SQOR Sulfide quinone oxidoreductase in Equus caballus [F6Y205]

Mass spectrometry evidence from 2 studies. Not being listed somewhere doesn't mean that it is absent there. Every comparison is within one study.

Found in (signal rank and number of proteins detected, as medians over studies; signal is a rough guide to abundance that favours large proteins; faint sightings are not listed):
* superficial digital flexor tendon — rank 860 of 4600 (1 study)
* deep digital flexor tendon — rank 800 of 3900 (1 study)
* common digital extensor tendon — rank 890 of 3800 (1 study)
* myofibroblasts — rank 1000 of 3200 (1 study)